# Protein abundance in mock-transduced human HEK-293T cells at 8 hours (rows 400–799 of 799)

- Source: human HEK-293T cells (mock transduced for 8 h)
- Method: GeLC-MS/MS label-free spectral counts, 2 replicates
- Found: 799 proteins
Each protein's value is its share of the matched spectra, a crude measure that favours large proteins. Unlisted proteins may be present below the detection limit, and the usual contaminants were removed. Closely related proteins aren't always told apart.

POLR1C (DNA-directed RNA polymerases I and III subunit RPAC1): 0.055%; CPSF6 (Cleavage and polyadenylation specificity factor subunit 6): 0.055%; PSMC6 (26S proteasome regulatory subunit 10B): 0.055%; DYNC1LI1 (Cytoplasmic dynein 1 light intermediate chain 1): 0.055%; AP3D1 (AP-3 complex subunit delta-1): 0.055%; SEC22B (Vesicle-trafficking protein SEC22b): 0.055%; SRP14 (Signal recognition particle 14 kDa protein): 0.055%; CS (Citrate synthase, mitochondrial): 0.051%; TRA2A (Transformer-2 protein homolog alpha): 0.051%; SH3GL1 (Endophilin-A2): 0.051%; UBA2 (SUMO-activating enzyme subunit 2): 0.051%; RBM25 (RNA-binding protein 25): 0.051%; CHD4 (Chromodomain-helicase-DNA-binding protein 4): 0.051%; RPL36A (Large ribosomal subunit protein eL42): 0.051%; GPHN (Gephyrin): 0.051%; FTSJ3 (pre-rRNA 2'-O-ribose RNA methyltransferase FTSJ3): 0.051%; ALDH9A1 (4-trimethylaminobutyraldehyde dehydrogenase): 0.051%; SART1 (U4/U6.U5 tri-snRNP-associated protein 1): 0.051%; RTCB (RNA-splicing ligase RtcB homolog): 0.051%; TFRC (Transferrin receptor protein 1): 0.051%; QKI (KH domain-containing RNA-binding protein QKI): 0.051%; RBM8A (RNA-binding protein 8A): 0.051%; NOP2 (28S rRNA (cytosine(4447)-C(5))-methyltransferase): 0.051%; KRT18 (Keratin, type I cytoskeletal 18): 0.051%, seen in 1 of 2; CPS1 (Carbamoyl-phosphate synthase [ammonia], mitochondrial): 0.051%, seen in 1 of 2; EIF3I (Eukaryotic translation initiation factor 3 subunit I): 0.048%; RPL10 (Large ribosomal subunit protein uL16): 0.048%; HDGF (Hepatoma-derived growth factor): 0.048%; PSMB6 (Proteasome subunit beta type-6): 0.048%; MACROH2A1 (Core histone macro-H2A.1): 0.048%.
MCM6 (DNA replication licensing factor MCM6): 0.048%; CNN3 (Calponin-3): 0.048%; SNRNP200 (U5 small nuclear ribonucleoprotein 200 kDa helicase): 0.048%; TPM3 (Tropomyosin alpha-3 chain): 0.048%; FAF2 (FAS-associated factor 2): 0.048%; CSTF2 (Cleavage stimulation factor subunit 2): 0.048%; ANXA2 (Annexin A2): 0.047%; SMC1A (Structural maintenance of chromosomes protein 1A): 0.047%; NAP1L4 (Nucleosome assembly protein 1-like 4): 0.047%; PRPF40A (Pre-mRNA-processing factor 40 homolog A): 0.047%; HSPB1 (Heat shock protein beta-1): 0.047%; FKBP10 (Peptidyl-prolyl cis-trans isomerase FKBP10): 0.047%; DNAJC7 (DnaJ homolog subfamily C member 7): 0.047%; DSG2 (Desmoglein-2): 0.047%; DCTN2 (Dynactin subunit 2): 0.047%; PYCR2 (Pyrroline-5-carboxylate reductase 2): 0.047%; EIF5B (Eukaryotic translation initiation factor 5B): 0.047%; EXOSC6 (Exosome complex component MTR3): 0.044%; NEFM (Neurofilament medium polypeptide): 0.044%; EIF3H (Eukaryotic translation initiation factor 3 subunit H): 0.044%; SNRPN (Small nuclear ribonucleoprotein-associated protein N): 0.044%; HSD17B10 (3-hydroxyacyl-CoA dehydrogenase type-2): 0.044%; HCFC1 (Host cell factor 1): 0.044%; SAFB (Scaffold attachment factor B1): 0.044%; UCHL3 (Ubiquitin carboxyl-terminal hydrolase isozyme L3): 0.044%; SYNCRIP (Heterogeneous nuclear ribonucleoprotein Q): 0.044%; YWHAG (14-3-3 protein gamma): 0.044%; DDX27 (Probable ATP-dependent RNA helicase DDX27): 0.044%; HAX1 (HCLS1-associated protein X-1): 0.044%; PPA1 (Inorganic pyrophosphatase): 0.044%.
RPAP3 (RNA polymerase II-associated protein 3): 0.044%; PIN1 (Peptidyl-prolyl cis-trans isomerase NIMA-interacting 1): 0.044%; CTNNB1 (Catenin beta-1): 0.044%; ILF2 (Interleukin enhancer-binding factor 2): 0.044%; STAU1 (Double-stranded RNA-binding protein Staufen homolog 1): 0.044%; RPN1 (Dolichyl-diphosphooligosaccharide--protein glycosyltransferase subunit 1): 0.044%; NXF1 (Nuclear RNA export factor 1): 0.044%; CROCC (Rootletin): 0.044%; PUF60 (Poly(U)-binding-splicing factor PUF60): 0.044%; PKN2 (Serine/threonine-protein kinase N2): 0.044%; SLC3A2 (Amino acid transporter heavy chain SLC3A2): 0.044%; GOT2 (Aspartate aminotransferase, mitochondrial): 0.044%; RAB1B (Ras-related protein Rab-1B): 0.04%, seen in 1 of 2; LSM12 (Protein LSM12): 0.04%; LMNB1 (Lamin-B1): 0.04%; OCIAD1 (OCIA domain-containing protein 1): 0.04%; PITPNB (Phosphatidylinositol transfer protein beta isoform): 0.04%; SRM (Spermidine synthase): 0.04%; PRDX2 (Peroxiredoxin-2): 0.04%; HNRNPUL2 (Heterogeneous nuclear ribonucleoprotein U-like protein 2): 0.04%; COPS3 (COP9 signalosome complex subunit 3): 0.04%; PSAT1 (Phosphoserine aminotransferase): 0.04%; TRA2B (Transformer-2 protein homolog beta): 0.04%; EPB41L2 (Band 4.1-like protein 2): 0.04%; ATP6V1A (V-type proton ATPase catalytic subunit A): 0.04%; LMNA (Prelamin-A/C): 0.04%; RBM3 (RNA-binding protein 3): 0.04%; BAX (Apoptosis regulator BAX): 0.04%; PPM1G (Protein phosphatase 1G): 0.04%; VDAC2 (Non-selective voltage-gated ion channel VDAC2): 0.04%.
PRKAR2A (cAMP-dependent protein kinase type II-alpha regulatory subunit): 0.04%; PSMC1 (26S proteasome regulatory subunit 4): 0.04%; RPL30 (Large ribosomal subunit protein eL30): 0.04%; ADD1 (Alpha-adducin): 0.04%; RRP12 (RRP12-like protein): 0.04%; NUP153 (Nuclear pore complex protein Nup153): 0.04%; APEH (Acylamino-acid-releasing enzyme): 0.04%; STUB1 (E3 ubiquitin-protein ligase CHIP): 0.037%; MAPK3 (Mitogen-activated protein kinase 3): 0.037%; ADSL (Adenylosuccinate lyase): 0.037%; ZNF207 (BUB3-interacting and GLEBS motif-containing protein ZNF207): 0.037%; NSFL1C (NSFL1 cofactor p47): 0.037%; SMN1 (Survival motor neuron protein): 0.037%; TIMM50 (Mitochondrial import inner membrane translocase subunit TIM50): 0.037%; FUBP3 (Far upstream element-binding protein 3): 0.037%; EBNA1BP2 (Probable rRNA-processing protein EBP2): 0.037%; MAT2A (S-adenosylmethionine synthase isoform type-2): 0.037%; SNX2 (Sorting nexin-2): 0.037%; BCAS2 (Pre-mRNA-splicing factor SPF27): 0.037%; ALDH18A1 (Delta-1-pyrroline-5-carboxylate synthase): 0.037%; GIGYF2 (GRB10-interacting GYF protein 2): 0.036%; C8orf33 (UPF0488 protein C8orf33): 0.036%; NELFE (Negative elongation factor E): 0.036%; PSMC5 (26S proteasome regulatory subunit 8): 0.036%; RPL34 (Large ribosomal subunit protein eL34): 0.036%; RRP9 (U3 small nucleolar RNA-interacting protein 2): 0.036%; ZYX (Zyxin): 0.036%; PRPF6 (Pre-mRNA-processing factor 6): 0.036%; PSMD11 (26S proteasome non-ATPase regulatory subunit 11): 0.036%; GNB1 (Guanine nucleotide-binding protein G(I)/G(S)/G(T) subunit beta-1): 0.036%.
ATG3 (Ubiquitin-like-conjugating enzyme ATG3): 0.036%; PLIN3 (Perilipin-3): 0.036%; GRPEL1 (GrpE protein homolog 1, mitochondrial): 0.036%; DKC1 (H/ACA ribonucleoprotein complex subunit DKC1): 0.036%; IMMT (MICOS complex subunit MIC60): 0.036%; CNPY2 (Protein canopy homolog 2): 0.036%; ACIN1 (Apoptotic chromatin condensation inducer in the nucleus): 0.036%; RACK1 (Small ribosomal subunit protein RACK1): 0.036%; XPO1 (Exportin-1): 0.036%; HGS (Hepatocyte growth factor-regulated tyrosine kinase substrate): 0.036%; RPL21 (Large ribosomal subunit protein eL21): 0.033%, seen in 1 of 2; AHSA1 (Activator of 90 kDa heat shock protein ATPase homolog 1): 0.033%, seen in 1 of 2; RAC1 (Ras-related C3 botulinum toxin substrate 1): 0.033%; TCEA1 (Transcription elongation factor A protein 1): 0.033%; MCM7 (DNA replication licensing factor MCM7): 0.033%; VBP1 (Prefoldin subunit 3): 0.033%; LETM1 (Mitochondrial proton/calcium exchanger protein): 0.033%; CANX (Calnexin): 0.033%; RPL15 (Large ribosomal subunit protein eL15): 0.033%; RPS29 (Small ribosomal subunit protein uS14): 0.033%; NOP56 (Nucleolar protein 56): 0.033%; NUDT21 (Cleavage and polyadenylation specificity factor subunit 5): 0.033%; PNN (Pinin): 0.033%; ATP6V1E1 (V-type proton ATPase subunit E 1): 0.033%; IPO5 (Importin-5): 0.033%; AMPD2 (AMP deaminase 2): 0.033%; AKR7A2 (Aflatoxin B1 aldehyde reductase member 2): 0.033%; UNC45A (Protein unc-45 homolog A): 0.033%; RRS1 (Ribosome biogenesis regulatory protein homolog): 0.033%; TTC1 (Tetratricopeptide repeat protein 1): 0.033%.
UBE2V2 (Ubiquitin-conjugating enzyme E2 variant 2): 0.033%; MARS1 (Methionine--tRNA ligase, cytoplasmic): 0.033%; VAT1 (Synaptic vesicle membrane protein VAT-1 homolog): 0.033%; PRDX5 (Peroxiredoxin-5, mitochondrial): 0.033%; TARS1 (Threonine--tRNA ligase 1, cytoplasmic): 0.033%; HUWE1 (E3 ubiquitin-protein ligase HUWE1): 0.033%; MYH10 (Myosin-10): 0.033%; RCC1 (Regulator of chromosome condensation): 0.033%; LRRC47 (Leucine-rich repeat-containing protein 47): 0.033%; NOLC1 (Nucleolar and coiled-body phosphoprotein 1): 0.033%; LMNB2 (Lamin-B2): 0.029%; USP5 (Ubiquitin carboxyl-terminal hydrolase 5): 0.029%; CCDC47 (PAT complex subunit CCDC47): 0.029%; TRAP1 (Heat shock protein 75 kDa, mitochondrial): 0.029%; UBE2S (Ubiquitin-conjugating enzyme E2 S): 0.029%; OTUD6B (Deubiquitinase OTUD6B): 0.029%; SEPTIN2 (Septin-2): 0.029%; SEPTIN6 (Septin-6): 0.029%; DLAT (Dihydrolipoyllysine-residue acetyltransferase component of pyruvate dehydrogenase complex, mitochondrial): 0.029%; UBAP2L (Ubiquitin-associated protein 2-like): 0.029%; NAA10 (N-alpha-acetyltransferase 10): 0.029%; SARS1 (Serine--tRNA ligase, cytoplasmic): 0.029%; FAM207A (Protein FAM207A): 0.029%; PIGR (Polymeric immunoglobulin receptor): 0.029%; FBL (rRNA 2'-O-methyltransferase fibrillarin): 0.029%; RBM39 (RNA-binding protein 39): 0.029%; TNPO1 (Transportin-1): 0.029%; IK (Protein Red): 0.029%; RAD50 (DNA repair protein RAD50): 0.029%; RPS9 (Small ribosomal subunit protein uS4): 0.029%.
NDUFS1 (NADH-ubiquinone oxidoreductase 75 kDa subunit, mitochondrial): 0.029%; BOP1 (Ribosome biogenesis protein BOP1): 0.029%; CAT (Catalase): 0.029%; ACO2 (Aconitate hydratase, mitochondrial): 0.029%; PDE12 (2',5'-phosphodiesterase 12): 0.029%; DDX56 (Probable ATP-dependent RNA helicase DDX56): 0.029%; TCERG1 (Transcription elongation regulator 1): 0.029%; DCTPP1 (dCTP pyrophosphatase 1): 0.029%; SUB1 (Activated RNA polymerase II transcriptional coactivator p15): 0.029%; GART (Trifunctional purine biosynthetic protein adenosine-3): 0.029%; KRI1 (Protein KRI1 homolog): 0.029%; SRSF10 (Serine/arginine-rich splicing factor 10): 0.029%; SPECC1L (Cytospin-A): 0.029%; PRPF19 (Pre-mRNA-processing factor 19): 0.029%; XRN2 (5'-3' exoribonuclease 2): 0.029%; SF3B3 (Splicing factor 3B subunit 3): 0.029%; PSMD1 (26S proteasome non-ATPase regulatory subunit 1): 0.029%; SRRT (Serrate RNA effector molecule homolog): 0.029%; U2SURP (U2 snRNP-associated SURP motif-containing protein): 0.029%; ALDH1B1 (Aldehyde dehydrogenase X, mitochondrial): 0.029%; SPTBN1 (Spectrin beta chain, non-erythrocytic 1): 0.029%; XPO5 (Exportin-5): 0.029%; BAG6 (Large proline-rich protein BAG6): 0.029%; ANKHD1 (Ankyrin repeat and KH domain-containing protein 1): 0.029%; RPL31 (Large ribosomal subunit protein eL31): 0.026%, seen in 1 of 2; RPS23 (Small ribosomal subunit protein uS12): 0.026%, seen in 1 of 2; FHL1 (Four and a half LIM domains protein 1): 0.026%, seen in 1 of 2; HDDC2 (5'-deoxynucleotidase HDDC2): 0.026%; ZNF326 (DBIRD complex subunit ZNF326): 0.026%; PSPC1 (Paraspeckle component 1): 0.026%.
TST (Thiosulfate sulfurtransferase): 0.026%; GATAD2A (Transcriptional repressor p66-alpha): 0.026%; CD2BP2 (CD2 antigen cytoplasmic tail-binding protein 2): 0.026%; PPP5C (Serine/threonine-protein phosphatase 5): 0.026%; ZPR1 (Zinc finger protein ZPR1): 0.026%; CPNE1 (Copine-1): 0.026%; ZC3H14 (Zinc finger CCCH domain-containing protein 14): 0.026%; CAND1 (Cullin-associated NEDD8-dissociated protein 1): 0.026%; PGP (Glycerol-3-phosphate phosphatase): 0.026%; CPSF7 (Cleavage and polyadenylation specificity factor subunit 7): 0.026%; CORO1B (Coronin-1B): 0.026%; KTN1 (Kinectin): 0.026%; FAM50A (Protein FAM50A): 0.026%; HNRNPUL1 (Heterogeneous nuclear ribonucleoprotein U-like protein 1): 0.026%; CLPP (ATP-dependent Clp protease proteolytic subunit, mitochondrial): 0.026%; PAK2 (Serine/threonine-protein kinase PAK 2): 0.026%; NCAPD2 (Condensin complex subunit 1): 0.026%; MCMBP (Mini-chromosome maintenance complex-binding protein): 0.026%; CHTOP (Chromatin target of PRMT1 protein): 0.026%; CCDC86 (Coiled-coil domain-containing protein 86): 0.026%; PSMC4 (26S proteasome regulatory subunit 6B): 0.026%; HINT1 (Adenosine 5'-monophosphoramidase HINT1): 0.026%; PELP1 (Proline-, glutamic acid- and leucine-rich protein 1): 0.026%; SMC2 (Structural maintenance of chromosomes protein 2): 0.026%; ACP1 (Low molecular weight phosphotyrosine protein phosphatase): 0.025%; GNL3 (Guanine nucleotide-binding protein-like 3): 0.025%; TPX2 (Targeting protein for Xklp2): 0.025%; U2AF1 (Splicing factor U2AF 35 kDa subunit): 0.025%; GLUD1 (Glutamate dehydrogenase 1, mitochondrial): 0.025%; GARS1 (Glycine--tRNA ligase): 0.025%.
FOXK1 (Forkhead box protein K1): 0.025%; GDI1 (Rab GDP dissociation inhibitor alpha): 0.025%; HMBS (Porphobilinogen deaminase): 0.025%, seen in 1 of 2; KRT8 (Keratin, type II cytoskeletal 8): 0.025%, seen in 1 of 2; GTF2F1 (General transcription factor IIF subunit 1): 0.022%, seen in 1 of 2; CCS (Copper chaperone for superoxide dismutase): 0.022%, seen in 1 of 2; PRRC2C (Protein PRRC2C): 0.022%, seen in 1 of 2; ACTR1A (Alpha-centractin): 0.022%, seen in 1 of 2; GFM1 (Elongation factor G, mitochondrial): 0.022%; ARPC4 (Actin-related protein 2/3 complex subunit 4): 0.022%; TOP1 (DNA topoisomerase 1): 0.022%; SH3GLB1 (Endophilin-B1): 0.022%; YBX3 (Y-box-binding protein 3): 0.022%; DLST (Dihydrolipoyllysine-residue succinyltransferase component of 2-oxoglutarate dehydrogenase complex, mitochondrial): 0.022%; PSMA2 (Proteasome subunit alpha type-2): 0.022%; EDC4 (Enhancer of mRNA-decapping protein 4): 0.022%; SDHA (Succinate dehydrogenase [ubiquinone] flavoprotein subunit, mitochondrial): 0.022%; PES1 (Pescadillo homolog): 0.022%; IPO7 (Importin-7): 0.022%; PSMD9 (26S proteasome non-ATPase regulatory subunit 9): 0.022%; MRPL45 (Large ribosomal subunit protein mL45): 0.022%; RPL35A (Large ribosomal subunit protein eL33): 0.022%; FABP5 (Fatty acid-binding protein 5): 0.022%; BYSL (Bystin): 0.022%; SARNP (SAP domain-containing ribonucleoprotein): 0.022%; GADD45GIP1 (Large ribosomal subunit protein mL64): 0.022%; MRI1 (Methylthioribose-1-phosphate isomerase): 0.022%; BRIX1 (Ribosome biogenesis protein BRX1 homolog): 0.022%; YLPM1 (YLP motif-containing protein 1): 0.022%; MYBBP1A (Myb-binding protein 1A): 0.022%.
LAP3 (Cytosol aminopeptidase): 0.022%; SSRP1 (FACT complex subunit SSRP1): 0.022%; GTPBP4 (Nucleolar GTP-binding protein 1): 0.022%; UBXN1 (UBX domain-containing protein 1): 0.022%; SEPTIN9 (Septin-9): 0.022%; CORO1C (Coronin-1C): 0.022%; ELAC2 (Zinc phosphodiesterase ELAC protein 2): 0.022%; EP400 (E1A-binding protein p400): 0.022%, seen in 1 of 2; DYNC1I2 (Cytoplasmic dynein 1 intermediate chain 2): 0.022%, seen in 1 of 2; AIFM1 (Apoptosis-inducing factor 1, mitochondrial): 0.018%, seen in 1 of 2; ADAR (Double-stranded RNA-specific adenosine deaminase): 0.018%, seen in 1 of 2; NOP58 (Nucleolar protein 58): 0.018%, seen in 1 of 2; NHP2 (H/ACA ribonucleoprotein complex subunit 2): 0.018%; PAFAH1B3 (Platelet-activating factor acetylhydrolase IB subunit alpha1): 0.018%; MTHFD2 (Bifunctional methylenetetrahydrofolate dehydrogenase/cyclohydrolase, mitochondrial): 0.018%; RPE (Ribulose-phosphate 3-epimerase): 0.018%; LRPPRC (Leucine-rich PPR motif-containing protein, mitochondrial): 0.018%; CNBP (CCHC-type zinc finger nucleic acid binding protein): 0.018%; NIFK (MKI67 FHA domain-interacting nucleolar phosphoprotein): 0.018%; RCC2 (Protein RCC2): 0.018%; PNO1 (RNA-binding protein PNO1): 0.018%; CAP1 (Adenylyl cyclase-associated protein 1): 0.018%; NMT1 (Glycylpeptide N-tetradecanoyltransferase 1): 0.018%; CBS (Cystathionine beta-synthase): 0.018%; SLK (STE20-like serine/threonine-protein kinase): 0.018%; SON (Protein SON): 0.018%; RRP1B (Ribosomal RNA processing protein 1 homolog B): 0.018%; RNF40 (E3 ubiquitin-protein ligase BRE1B): 0.018%; PFDN2 (Prefoldin subunit 2): 0.018%; WDR77 (Methylosome protein WDR77): 0.018%.
EPS15L1 (Epidermal growth factor receptor substrate 15-like 1): 0.018%; ATP6V1B2 (V-type proton ATPase subunit B, brain isoform): 0.018%; SMC4 (Structural maintenance of chromosomes protein 4): 0.018%; DDX46 (Probable ATP-dependent RNA helicase DDX46): 0.018%; PRCC (Proline-rich protein PRCC): 0.018%; COX5A (Cytochrome c oxidase subunit 5A, mitochondrial): 0.018%; VAPB (Vesicle-associated membrane protein-associated protein B/C): 0.018%; ATAD3A (ATPase family AAA domain-containing protein 3A): 0.018%; DCTN1 (Dynactin subunit 1): 0.018%; SEPTIN7 (Septin-7): 0.018%; DYNC1H1 (Cytoplasmic dynein 1 heavy chain 1): 0.018%; KLC2 (Kinesin light chain 2): 0.018%; SEC31A (Protein transport protein Sec31A): 0.018%; LIMD1 (LIM domain-containing protein 1): 0.018%; NUP214 (Nuclear pore complex protein Nup214): 0.018%; TOMM22 (Mitochondrial import receptor subunit TOM22 homolog): 0.018%, seen in 1 of 2; CAD (Multifunctional protein CAD): 0.018%, seen in 1 of 2; SOD1 (Superoxide dismutase [Cu-Zn]): 0.018%, seen in 1 of 2; NOC2L (Nucleolar complex protein 2 homolog): 0.018%, seen in 1 of 2; USP9X (Ubiquitin carboxyl-terminal hydrolase 9X): 0.018%, seen in 1 of 2; SEC23IP (SEC23-interacting protein): 0.015%, seen in 1 of 2; SMARCC1 (SWI/SNF complex subunit SMARCC1): 0.015%, seen in 1 of 2; ZNF428 (Zinc finger protein 428): 0.015%, seen in 1 of 2; PGAM5 (Serine/threonine-protein phosphatase PGAM5, mitochondrial): 0.015%, seen in 1 of 2; RPS13 (Small ribosomal subunit protein uS15): 0.015%, seen in 1 of 2; CDC5L (Cell division cycle 5-like protein): 0.015%, seen in 1 of 2; CHCHD3 (MICOS complex subunit MIC19): 0.015%; ARHGDIA (Rho GDP-dissociation inhibitor 1): 0.015%; ADO (2-aminoethanethiol dioxygenase): 0.015%; COPG1 (Coatomer subunit gamma-1): 0.015%.
EIF3D (Eukaryotic translation initiation factor 3 subunit D): 0.015%; GMPS (GMP synthase [glutamine-hydrolyzing]): 0.015%; CFL2 (Cofilin-2): 0.015%; CCAR2 (Cell cycle and apoptosis regulator protein 2): 0.015%; PNPT1 (Polyribonucleotide nucleotidyltransferase 1, mitochondrial): 0.015%; AFDN (Afadin): 0.015%; MAD1L1 (Mitotic spindle assembly checkpoint protein MAD1): 0.015%; SART3 (Spliceosome associated factor 3, U4/U6 recycling protein): 0.015%; H1-10 (Histone H1.10): 0.015%; NUP98 (Nuclear pore complex protein Nup98-Nup96): 0.015%; ZC3H11A (Zinc finger CCCH domain-containing protein 11A): 0.015%; LTV1 (Protein LTV1 homolog): 0.015%; TBC1D4 (TBC1 domain family member 4): 0.015%; RBM42 (RNA-binding protein 42): 0.015%; UTP3 (Something about silencing protein 10): 0.015%; RPS21 (Small ribosomal subunit protein eS21): 0.015%; SAFB2 (Scaffold attachment factor B2): 0.015%; NUP93 (Nuclear pore complex protein Nup93): 0.015%; RPRD1A (Regulation of nuclear pre-mRNA domain-containing protein 1A): 0.015%; USP39 (U4/U6.U5 tri-snRNP-associated protein 2): 0.015%; GCN1 (Stalled ribosome sensor GCN1): 0.015%; IQGAP1 (Ras GTPase-activating-like protein IQGAP1): 0.014%, seen in 1 of 2; MCM5 (DNA replication licensing factor MCM5): 0.011%, seen in 1 of 2; UBTF (Nucleolar transcription factor 1): 0.011%, seen in 1 of 2; DDB1 (DNA damage-binding protein 1): 0.011%, seen in 1 of 2; PPP2CA (Serine/threonine-protein phosphatase 2A catalytic subunit alpha isoform): 0.011%, seen in 1 of 2; SPAG9 (C-Jun-amino-terminal kinase-interacting protein 4): 0.011%, seen in 1 of 2; BRD2 (Bromodomain-containing protein 2): 0.011%, seen in 1 of 2; DRG1 (Developmentally-regulated GTP-binding protein 1): 0.011%, seen in 1 of 2; EXOSC1 (Exosome complex component CSL4): 0.011%, seen in 1 of 2.
PQBP1 (Polyglutamine-binding protein 1): 0.011%, seen in 1 of 2; AK1 (Adenylate kinase isoenzyme 1): 0.011%, seen in 1 of 2; UTRN (Utrophin): 0.011%, seen in 1 of 2; ACTN1 (Alpha-actinin-1): 0.011%; NKRF (NF-kappa-B-repressing factor): 0.011%; TMPO (Lamina-associated polypeptide 2, isoform alpha): 0.011%; UPF1 (Regulator of nonsense transcripts 1): 0.011%; WTAP (Pre-mRNA-splicing regulator WTAP): 0.011%; NOC3L (Nucleolar complex protein 3 homolog): 0.011%; SMARCA4 (SWI/SNF-related matrix-associated actin-dependent regulator of chromatin subfamily A member 4): 0.011%; ATP2A2 (Sarcoplasmic/endoplasmic reticulum calcium ATPase 2): 0.011%; ZFR (Zinc finger RNA-binding protein): 0.011%; NCAPH (Condensin complex subunit 2): 0.011%; SUPT6H (Transcription elongation factor SPT6): 0.011%; HYOU1 (Hypoxia up-regulated protein 1): 0.011%; ZNRD2 (Protein ZNRD2): 0.011%; AGK (Acylglycerol kinase, mitochondrial): 0.011%; DPF2 (Zinc finger protein ubi-d4): 0.011%; RNF114 (E3 ubiquitin-protein ligase RNF114): 0.011%; TXLNA (Alpha-taxilin): 0.011%; UBQLN1 (Ubiquilin-1): 0.011%; CPSF2 (Cleavage and polyadenylation specificity factor subunit 2): 0.011%; RIF1 (Telomere-associated protein RIF1): 0.011%; PRPF3 (U4/U6 small nuclear ribonucleoprotein Prp3): 0.011%; MACF1 (Microtubule-actin cross-linking factor 1, isoforms 1/2/3/4/5): 0.011%; USP10 (Ubiquitin carboxyl-terminal hydrolase 10): 0.011%; ANKRD17 (Ankyrin repeat domain-containing protein 17): 0.011%; PALLD (Palladin): 0.011%; ARPC3 (Actin-related protein 2/3 complex subunit 3): 0.011%; PRRC2A (Protein PRRC2A): 0.011%.
CIRBP (Cold-inducible RNA-binding protein): 0.011%; UBE2N (Ubiquitin-conjugating enzyme E2 N): 0.011%; NOP53 (Ribosome biogenesis protein NOP53): 0.011%; ZCCHC8 (Zinc finger CCHC domain-containing protein 8): 0.011%; EIF2B4 (Translation initiation factor eIF2B subunit delta): 0.011%, seen in 1 of 2; UTP18 (U3 small nucleolar RNA-associated protein 18 homolog): 0.011%, seen in 1 of 2; DDX42 (ATP-dependent RNA helicase DDX42): 0.011%, seen in 1 of 2; VDAC1 (Non-selective voltage-gated ion channel VDAC1): 0.011%, seen in 1 of 2; TCOF1 (Treacle protein): 0.011%, seen in 1 of 2; PDCD11 (Protein RRP5 homolog): 0.011%, seen in 1 of 2.